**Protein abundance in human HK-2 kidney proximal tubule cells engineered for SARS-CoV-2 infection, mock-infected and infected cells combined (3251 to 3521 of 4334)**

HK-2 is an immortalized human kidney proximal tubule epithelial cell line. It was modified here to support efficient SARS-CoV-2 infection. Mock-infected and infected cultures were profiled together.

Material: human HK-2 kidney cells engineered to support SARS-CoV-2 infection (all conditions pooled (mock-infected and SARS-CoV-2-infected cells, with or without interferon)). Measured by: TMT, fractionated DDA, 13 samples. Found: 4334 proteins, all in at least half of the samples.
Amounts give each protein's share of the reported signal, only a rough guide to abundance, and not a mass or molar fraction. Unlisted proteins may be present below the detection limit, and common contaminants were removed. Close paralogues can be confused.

Methylmalonate-semialdehyde/malonate-semialdehyde dehydrogenase [acylating], mitochondrial (ALDH6A1): 22 ppm; 2-iminobutanoate/2-iminopropanoate deaminase (RIDA): 22 ppm; Large ribosomal subunit protein uL29m (MRPL47): 22 ppm; Unconventional myosin-VI (MYO6): 22 ppm; Leukocyte receptor cluster member 9 (LENG9): 22 ppm; Protein Wiz (WIZ): 22 ppm; Zinc finger protein 667 (ZNF667): 22 ppm; Chaperone Ric-8A (RIC8A): 22 ppm; Bromodomain-containing protein 8 (BRD8): 22 ppm; Guanidinoacetate N-methyltransferase (GAMT): 22 ppm; rRNA-processing protein FCF1 homolog (FCF1): 22 ppm; Ubiquitin thioesterase otulin (OTULIN): 22 ppm; Protein disulfide isomerase CRELD2 (CRELD2): 22 ppm; Ribonuclease P protein subunit p25 (RPP25): 22 ppm; Ubiquitin conjugation factor E4 B (UBE4B): 22 ppm; DNA primase large subunit (PRIM2): 22 ppm; Dachshund homolog 2 (DACH2): 22 ppm; CD109 antigen (CD109): 22 ppm; DNA polymerase delta subunit 2 (POLD2): 21 ppm; Mitotic spindle assembly checkpoint protein MAD2A (MAD2L1): 21 ppm; Glucosamine-6-phosphate deaminase 2 (GNPDA2): 21 ppm; Isovaleryl-CoA dehydrogenase, mitochondrial (IVD): 21 ppm; Branched-chain-amino-acid aminotransferase, mitochondrial (BCAT2): 21 ppm; Guanylate-binding protein 2 (GBP2): 21 ppm; Neuroguidin (NGDN): 21 ppm; Tuftelin-interacting protein 11 (TFIP11): 21 ppm.
Abasic site processing protein HMCES (HMCES): 21 ppm; Pre-mRNA-splicing regulator WTAP (WTAP): 21 ppm; Leucine-rich repeat and calponin homology domain-containing protein 1 (LRCH1): 21 ppm; Vesicle-associated membrane protein 3 (VAMP3): 21 ppm; TBC1 domain family member 23 (TBC1D23): 21 ppm; ATP-dependent RNA helicase SUPV3L1, mitochondrial (SUPV3L1): 21 ppm; TRPM8 channel-associated factor 1 (TCAF1): 21 ppm; Protein NipSnap homolog 3A (NIPSNAP3A): 21 ppm; Protein Hook homolog 1 (HOOK1): 21 ppm; Ganglioside-induced differentiation-associated protein 2 (GDAP2): 21 ppm; Neuropilin-1 (NRP1): 21 ppm; Adhesion G protein-coupled receptor E5 (ADGRE5): 21 ppm; Junctional adhesion molecule C (JAM3): 21 ppm; Unconventional myosin-IXb (MYO9B): 21 ppm; Leucine-rich repeat-containing protein 20 (LRRC20): 21 ppm; Muskelin (MKLN1): 21 ppm; Striatin-interacting protein 1 (STRIP1): 21 ppm; KN motif and ankyrin repeat domain-containing protein 2 (KANK2): 21 ppm; Ubiquitin-conjugating enzyme E2 variant 2 (UBE2V2): 21 ppm; Choline transporter-like protein 1 (SLC44A1): 21 ppm; NADH dehydrogenase [ubiquinone] 1 alpha subcomplex subunit 13 (NDUFA13): 21 ppm; Protein max (MAX): 21 ppm; Pseudouridine-5'-phosphatase (PUDP): 21 ppm; Transcription termination factor 2 (TTF2): 21 ppm; UPF0711 protein C18orf21 (C18orf21): 21 ppm; Zinc finger protein 460 (ZNF460): 21 ppm.
Ankyrin repeat and SAM domain-containing protein 1A (ANKS1A): 21 ppm; Developmentally-regulated GTP-binding protein 2 (DRG2): 21 ppm; Phenylalanine--tRNA ligase alpha subunit (FARSA): 21 ppm; Large ribosomal subunit protein mL63 (MRPL57): 21 ppm; Histone-lysine N-methyltransferase 2A (KMT2A): 20 ppm; Transmembrane 9 superfamily member 3 (TM9SF3): 20 ppm; Disintegrin and metalloproteinase domain-containing protein 17 (ADAM17): 20 ppm; Nuclear prelamin A recognition factor (NARF): 20 ppm; Paralemmin-1 (PALM): 20 ppm; DBH-like monooxygenase protein 1 (MOXD1): 20 ppm; TSC22 domain family protein 4 (TSC22D4): 20 ppm; YY1-associated factor 2 (YAF2): 20 ppm; Sialidase-1 (NEU1): 20 ppm; Protein CASC3 (CASC3): 20 ppm; Probable JmjC domain-containing histone demethylation protein 2C (JMJD1C): 20 ppm; Ras-related protein Rab-5A (RAB5A): 20 ppm; ADP-ribosylation factor-like protein 4C (ARL4C/ARL4D): 20 ppm; Metaxin-1 (MTX1): 20 ppm; Argininosuccinate lyase (ASL): 20 ppm; Notchless protein homolog 1 (NLE1): 20 ppm; ATP-dependent RNA helicase DDX51 (DDX51): 20 ppm; Protein CUSTOS (CUSTOS): 20 ppm; Tripeptidyl-peptidase 1 (TPP1): 20 ppm; Transforming growth factor beta-2 proprotein (TGFB2): 20 ppm; Tryptophan--tRNA ligase, mitochondrial (WARS2): 20 ppm; Anaphase-promoting complex subunit 7 (ANAPC7): 20 ppm.
Polypyrimidine tract-binding protein 2 (PTBP2): 20 ppm; Chitobiosyldiphosphodolichol beta-mannosyltransferase (ALG1): 20 ppm; Retinoid-binding protein 7 (RBP7): 20 ppm; Protein transport protein Sec61 subunit alpha isoform 1 (SEC61A1): 20 ppm; RNA helicase aquarius (AQR): 20 ppm; Very-long-chain (3R)-3-hydroxyacyl-CoA dehydratase 2 (HACD2): 20 ppm; SPARC (SPARC): 20 ppm; E1A-binding protein p400 (EP400): 20 ppm; ATPase family AAA domain-containing protein 2 (ATAD2): 20 ppm; Importin subunit alpha-4 (KPNA3): 20 ppm; Uncharacterized protein C1orf50 (C1orf50): 20 ppm; Poly(A)-specific ribonuclease PARN (PARN): 20 ppm; Plasma alpha-L-fucosidase (FUCA2): 20 ppm; mRNA export factor GLE1 (GLE1): 20 ppm; FH1/FH2 domain-containing protein 1 (FHOD1): 20 ppm; Serine/threonine-protein phosphatase 6 regulatory subunit 1 (PPP6R1): 20 ppm; Myosin light chain kinase, smooth muscle (MYLK): 20 ppm; GDP-fucose protein O-fucosyltransferase 2 (POFUT2): 20 ppm; Large ribosomal subunit protein mL43 (MRPL43): 20 ppm; Neurabin-2 (PPP1R9B): 20 ppm; U3 small nucleolar ribonucleoprotein protein IMP4 (IMP4): 20 ppm; Protein LSM14 homolog A (LSM14A): 20 ppm; Gamma-tubulin complex component 2 (TUBGCP2): 20 ppm; Alanine--tRNA ligase, mitochondrial (AARS2): 20 ppm; Nuclear respiratory factor 1 (NRF1): 20 ppm; Lysophosphatidylcholine acyltransferase 1 (LPCAT1): 20 ppm.
Pleckstrin-2 (PLEK2): 20 ppm; Glypican-4 (GPC4): 19 ppm; Cullin-4A (CUL4A): 19 ppm; Set1/Ash2 histone methyltransferase complex subunit ASH2 (ASH2L): 19 ppm; FAD-linked sulfhydryl oxidase ALR (GFER): 19 ppm; Diphosphoinositol polyphosphate phosphohydrolase NUDT4B (NUDT4B/NUDT4/NUDT11/…): 19 ppm; Bublin coiled-coil protein (BBLN): 19 ppm; Protein Hook homolog 3 (HOOK3): 19 ppm; Hyaluronan mediated motility receptor (HMMR): 19 ppm; Zinc finger protein 512B (ZNF512B): 19 ppm; Testis-specific Y-encoded-like protein 5 (TSPYL5): 19 ppm; Thioredoxin reductase 2, mitochondrial (TXNRD2): 19 ppm; Short-chain specific acyl-CoA dehydrogenase, mitochondrial (ACADS): 19 ppm; Rho guanine nucleotide exchange factor 10 (ARHGEF10): 19 ppm; Centrosomal protein of 41 kDa (CEP41): 19 ppm; E3 ubiquitin-protein ligase ZFP91 (ZFP91): 19 ppm; Coilin (COIL): 19 ppm; Nibrin (NBN): 19 ppm; Translation initiation factor eIF2B subunit delta (EIF2B4): 19 ppm; Biorientation of chromosomes in cell division protein 1 (BOD1): 19 ppm; Spliceosome-associated protein CWC27 homolog (CWC27): 19 ppm; SH3 domain-binding protein 4 (SH3BP4): 19 ppm; Small ribosomal subunit protein uS17m (MRPS17): 19 ppm; Transcription intermediary factor 1-alpha (TRIM24): 19 ppm; Twisted gastrulation protein homolog 1 (TWSG1): 19 ppm; U3 small nucleolar ribonucleoprotein protein IMP3 (IMP3): 19 ppm.
Serine/threonine-protein phosphatase 4 catalytic subunit (PPP4C): 19 ppm; NADH dehydrogenase [ubiquinone] flavoprotein 2, mitochondrial (NDUFV2): 19 ppm; Deubiquitinating protein VCPIP1 (VCPIP1): 19 ppm; Protein ZNRD2 (ZNRD2): 19 ppm; Ectonucleotide pyrophosphatase/phosphodiesterase family member 1 (ENPP1): 19 ppm; Signal peptidase complex subunit 3 (SPCS3): 19 ppm; ATP-dependent translocase ABCB1 (ABCB1/ABCB4): 19 ppm; SWI/SNF-related matrix-associated actin-dependent regulator of chromatin subfamily D member 1 (SMARCD1): 19 ppm; Mitochondrial 2-oxoglutarate/malate carrier protein (SLC25A11): 19 ppm; Gephyrin (GPHN): 19 ppm; Small ribosomal subunit protein mS27 (MRPS27): 19 ppm; Ribosomal RNA processing protein 36 homolog (RRP36): 19 ppm; Nipped-B-like protein (NIPBL): 19 ppm; Pre-mRNA-splicing factor SLU7 (SLU7): 19 ppm; NudC domain-containing protein 2 (NUDCD2): 19 ppm; GTP cyclohydrolase 1 feedback regulatory protein (GCHFR): 19 ppm; Zinc finger FYVE domain-containing protein 21 (ZFYVE21): 19 ppm; Zinc finger protein 740 (ZNF740): 19 ppm; U5 small nuclear ribonucleoprotein TSSC4 (TSSC4): 18 ppm; Pleckstrin homology-like domain family B member 2 (PHLDB2): 18 ppm; Starch-binding domain-containing protein 1 (STBD1): 18 ppm; Cordon-bleu protein-like 1 (COBLL1): 18 ppm; WD repeat-containing protein 55 (WDR55): 18 ppm; Serine/threonine-protein kinase PAK 1 (PAK1): 18 ppm; ATP-dependent RNA helicase DDX19B (DDX19B): 18 ppm; Prolyl endopeptidase-like (PREPL): 18 ppm.
Terminal uridylyltransferase 7 (TUT7): 18 ppm; Kinetochore-associated protein DSN1 homolog (DSN1): 18 ppm; Alpha-1,3/1,6-mannosyltransferase ALG2 (ALG2): 18 ppm; Focal adhesion kinase 1 (PTK2): 18 ppm; FAS-associated death domain protein (FADD): 18 ppm; Caspase-8 (CASP8): 18 ppm; Zinc finger CCCH-type with G patch domain-containing protein (ZGPAT): 18 ppm; L-xylulose reductase (DCXR): 18 ppm; Mitotic checkpoint serine/threonine-protein kinase BUB1 beta (BUB1B): 18 ppm; La-related protein 4B (LARP4B): 18 ppm; Squalene synthase (FDFT1): 18 ppm; Transmembrane protein 41A (TMEM41A): 18 ppm; NADH dehydrogenase [ubiquinone] 1 alpha subcomplex assembly factor 4 (NDUFAF4): 18 ppm; Receptor-type tyrosine-protein phosphatase kappa (PTPRK): 18 ppm; Ras and Rab interactor 1 (RIN1): 18 ppm; D-glutamate cyclase, mitochondrial (DGLUCY): 18 ppm; RING finger protein unkempt homolog (UNK): 18 ppm; Leucine-rich repeat protein SHOC-2 (SHOC2): 18 ppm; 4'-phosphopantetheine phosphatase (PANK4): 18 ppm; Mitofusin-2 (MFN2): 18 ppm; CLK4-associating serine/arginine rich protein (CLASRP): 18 ppm; Transducin beta-like protein 3 (TBL3): 18 ppm; Arginyl-tRNA--protein transferase 1 (ATE1): 18 ppm; 2'-5'-oligoadenylate synthase 3 (OAS3): 18 ppm; Conserved oligomeric Golgi complex subunit 1 (COG1): 18 ppm; Alpha-ketoglutarate-dependent dioxygenase alkB homolog 3 (ALKBH3): 18 ppm.
Collagen alpha-1(VI) chain (COL6A1): 18 ppm; NADH dehydrogenase [ubiquinone] 1 alpha subcomplex subunit 9, mitochondrial (NDUFA9): 18 ppm; Pleckstrin homology domain-containing family O member 2 (PLEKHO2): 18 ppm; Myosin light chain 6B (MYL6B): 17 ppm; Protein FAM83H (FAM83H): 17 ppm; Inositol hexakisphosphate and diphosphoinositol-pentakisphosphate kinase 2 (PPIP5K2): 17 ppm; Golgi membrane protein 1 (GOLM1): 17 ppm; RAC-gamma serine/threonine-protein kinase (AKT3): 17 ppm; Origin recognition complex subunit 4 (ORC4): 17 ppm; Protein strawberry notch homolog 1 (SBNO1): 17 ppm; Nuclear pore complex protein Nup133 (NUP133): 17 ppm; Transcription factor JunB (JUNB): 17 ppm; Nondiscriminating glutamyl-tRNA synthetase EARS2, mitochondrial (EARS2): 17 ppm; E3 ubiquitin-protein ligase RNF213 (RNF213): 17 ppm; PDZ and LIM domain protein 2 (PDLIM2): 17 ppm; Nucleoporin Nup37 (NUP37): 17 ppm; Neprilysin (MME): 17 ppm; E3 ubiquitin-protein ligase CBL (CBL): 17 ppm; Selenoprotein M (SELENOM): 17 ppm; Multiple inositol polyphosphate phosphatase 1 (MINPP1): 17 ppm; Calmegin (CLGN): 17 ppm; NF-kappa-B-activating protein (NKAP/NKAPL): 17 ppm; DDRGK domain-containing protein 1 (DDRGK1): 17 ppm; STE20/SPS1-related proline-alanine-rich protein kinase (STK39): 17 ppm; Zinc finger CCCH domain-containing protein 7B (ZC3H7B): 17 ppm; Sodium/hydrogen exchanger 1 (SLC9A1): 17 ppm.
Vesicle transport protein USE1 (USE1): 17 ppm; Alpha-crystallin B chain (CRYAB): 17 ppm; Dual specificity protein kinase TTK (TTK): 17 ppm; CD2 antigen cytoplasmic tail-binding protein 2 (CD2BP2): 17 ppm; UDP-glucuronic acid decarboxylase 1 (UXS1): 17 ppm; Tyrosine--tRNA ligase, mitochondrial (YARS2): 17 ppm; E3 ubiquitin-protein ligase UBR1 (UBR1): 17 ppm; Mitochondrial glutamate carrier 1 (SLC25A22): 17 ppm; Dipeptidyl peptidase 9 (DPP9): 17 ppm; WASH complex subunit 4 (WASHC4): 17 ppm; Beta-hexosaminidase subunit beta (HEXB): 17 ppm; NFX1-type zinc finger-containing protein 1 (ZNFX1): 17 ppm; Protein ecdysoneless homolog (ECD): 17 ppm; Peroxidasin homolog (PXDN): 17 ppm; E3 ISG15--protein ligase HERC5 (HERC5): 16 ppm; Nephronectin (NPNT): 16 ppm; Neurogenic locus notch homolog protein 1 (NOTCH1): 16 ppm; Pro-neuregulin-1, membrane-bound isoform (NRG1): 16 ppm; SWI/SNF-related matrix-associated actin-dependent regulator of chromatin subfamily B member 1 (SMARCB1): 16 ppm; GDH/6PGL endoplasmic bifunctional protein (H6PD): 16 ppm; General transcription and DNA repair factor IIH helicase subunit XPD (ERCC2): 16 ppm; Transformation/transcription domain-associated protein (TRRAP): 16 ppm; Tensin-2 (TNS2): 16 ppm; Zinc finger protein OZF (ZNF146): 16 ppm; 4-aminobutyrate aminotransferase, mitochondrial (ABAT): 16 ppm; Mitochondrial genome maintenance exonuclease 1 (MGME1): 16 ppm.
Putative lipid scramblase CLPTM1 (CLPTM1): 16 ppm; Monoglyceride lipase (MGLL): 16 ppm; Zinc finger protein 444 (ZNF444): 16 ppm; Protein sel-1 homolog 1 (SEL1L): 16 ppm; GPI-anchor transamidase component PIGT (PIGT): 16 ppm; Calpain-5 (CAPN5): 16 ppm; [Pyruvate dehydrogenase [acetyl-transferring]]-phosphatase 1, mitochondrial (PDP1): 16 ppm; Large ribosomal subunit protein mL51 (MRPL51): 16 ppm; Transmembrane protein 201 (TMEM201): 16 ppm; Exosome complex component RRP42 (EXOSC7): 16 ppm; Voltage-dependent calcium channel subunit alpha-2/delta-1 (CACNA2D1): 16 ppm; DNA-directed RNA polymerase I subunit RPA34 (POLR1G): 16 ppm; AT-rich interactive domain-containing protein 2 (ARID2): 16 ppm; Large ribosomal subunit protein bL21m (MRPL21): 16 ppm; Tonsoku-like protein (TONSL): 16 ppm; Lysosomal alpha-mannosidase (MAN2B1): 16 ppm; PIH1 domain-containing protein 1 (PIH1D1): 16 ppm; Protein transport protein Sec61 subunit beta (SEC61B): 16 ppm; Dimethyladenosine transferase 1, mitochondrial (TFB1M): 16 ppm; Kinetochore protein Spc24 (SPC24): 16 ppm; Guanine nucleotide-exchange factor SEC12 (PREB): 16 ppm; Cancer-associated gene 1 protein (CAGE1): 16 ppm; U3 small nucleolar RNA-associated protein 15 homolog (UTP15): 16 ppm; Nuclear transcription factor Y subunit gamma (NFYC): 16 ppm; [F-actin]-monooxygenase MICAL2 (MICAL2): 16 ppm; TRAF-type zinc finger domain-containing protein 1 (TRAFD1): 16 ppm.
Protein TMED8 (TMED8): 16 ppm; Pre-mRNA cleavage complex 2 protein Pcf11 (PCF11): 16 ppm; Protein TANC1 (TANC1): 16 ppm; HMG domain-containing protein 4 (HMGXB4): 16 ppm; Ubiquilin-2 (UBQLN2): 16 ppm; Autophagy protein 5 (ATG5): 16 ppm; THAP domain-containing protein 11 (THAP11): 16 ppm; DNA primase small subunit (PRIM1): 16 ppm; Cdc42 effector protein 1 (CDC42EP1): 16 ppm; Zinc finger protein 672 (ZNF672): 16 ppm; G patch domain-containing protein 8 (GPATCH8): 16 ppm.